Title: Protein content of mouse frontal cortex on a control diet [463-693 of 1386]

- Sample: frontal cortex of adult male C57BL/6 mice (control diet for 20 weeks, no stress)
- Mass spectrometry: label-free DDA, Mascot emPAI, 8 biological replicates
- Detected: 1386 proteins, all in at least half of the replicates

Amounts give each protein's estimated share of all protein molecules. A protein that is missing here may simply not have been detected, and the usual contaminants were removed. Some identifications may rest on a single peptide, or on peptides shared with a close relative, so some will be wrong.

gene name	share (ppm)
Gmfb	570
Add2	570
Apoo	570
Phpt1	570
Aak1	570
Mlf2	570
Atp2b4	570
Sdha	570
Rps12	570
Pdcd5	570
Ppp1ca	570
Acly	560
Eif4a1	560
Vps29	560
Aldh2	560
Ndufs2	560
Dbnl	550
Plcb1	550
Ndufab1	550
Rala	550
Ppp1cc	550
Lancl2	550
Hsbp1	550
Slc1a3	550
Ptpa	550
Itpa	540
Ppa1	540
Arhgap1	540
Sdhb	540
Sirt2	540
Mpp2	540
Pgm1	540
Echs1	540
Arpc2	530
Ndufa11	530
Capza2	530
Arpc5l	530
Nipsnap1	530
Cryab	530
Cadm3	520
Cndp2	520
Cd81	520
Prrt2	520
Opa1	520
Sh3bgrl	520
S100a1	520
Actr2	510
Atp6v0a1	510
Ahcyl1	510
Rpl13	510
Ppme1	510
Cct8	510
Anxa7	510
Hspa4l	510
Rufy3	510
S100b	510
Eef1b	510
Prkaca	510
Rab8a	500
Dbn1	500
Dync1h1	500
Gpm6b	500
Ndufb10	500
Vdac3	500
Hint2	500
Cstb	500
Rps21	500
Ola1	490
Rpl28	490
Rab11a	490
Eef1g	490
Map1lc3b	490
Ca2	490
Gpd1l	490
Psmb4	490
Dnm3	490
Lin7a	490
Ppp1r2	490
Actr3	490
Atp5pb	480
Acyp1	480
Scn2b	480
Gprin1	480
Uchl3	480
Fxyd6	480
Crip2	480
Slc12a5	480
Wdr1	470
P4hb	470
Ndufb3	470
Sfxn5	470
Ranbp1	470
Rph3a	470
Npepps	470
Hnrnph1	460
Cct7	460
Ppp2r2a	460
Ap2s1	460
Ndufb11	460
Gad2	460
Snx3	460
S100a6	450
Ppp1r1a	450
Idh1	450
Grb2	450
Syngr3	440
Timm9	440
Psma5	440
Tmem65	440
Sv2a	440
Hagh	440
Gna11	440
Dtd1	440
Uqcr10	440
Eloc	440
Fxyd1	430
Ndufa2	430
Vat1l	430
Ak3	430
Actn4	430
Ctsb	430
Pgrmc1	430
Mbp	430
Phyhipl	420
Fkbp2	420
Dusp3	420
Psma6	420
Cct4	420
Psma4	410
Rtn3	410
Cct5	410
Gpx4	410
Hnrnpk	410
Camk2d	410
Vps35	410
Atp6v1d	410
Idh2	400
Slc2a3	400
Hsp90b1	400
Suclg1	400
Mog	400
Gnb5	400
Acot7	400
Cacybp	400
Rack1	400
Camk2g	400
Pdhx	400
Hnrnpd	390
Dnajc6	390
Phgdh	390
Myl12b	390
Dlst	390
Bpnt1	390
Eif4b	390
Ctsd	390
Ptgds	390
Cops5	390
Nipsnap2	390
Esd	390
Adh5	390
Akr1b1	380
Fam136a	380
Psma7	380
Cadm1	380
Mapre1	380
Kcnab2	370
Psma3	370
Vbp1	370
Nefm	370
Pde1b	370
Tmod2	370
Psmc3	370
Ykt6	360
Pfkl	360
Cct6a	360
Rpl30	360
Tcp1	360
Ppp1cb	360
Cand1	360
Rpl6	360
Pafah1b2	350
Rpl35a	350
Fabp7	350
CT027_MOUSE	350
H4c1	350
Ppa2	350
Npm1	350
Slirp	340
Arpc1a	340
Hdgf	340
Cttn	340
Prps1	340
Epn1	340
Hnrnpa0	340
Mrpl12	340
Prkca	340
Atcay	340
mt-Nd3	330
Comtd1	330
Ndufb8	330
Necap1	330
Calb2	330
Pcbp2	330
Gnaz	330
Chmp4b	330
St13	330
Rps20	320
Sv2b	320
Hsd17b10	320
Ndufa13	320
Sgta	320
Rad23b	320
Map2k4	320
Cops3	320
Txnl1	320
Me1	320
Atp5mg	320
Chchd6	320
Stum	320
Atox1	320
Lxn	310
Jpt1	310
Sec14l2	310
Ndufb5	310
Pgm2l1	310
Phyhip	310
Hibadh	310
Nudc	310
Aldh7a1	310
Kpnb1	310
Tpd52l2	310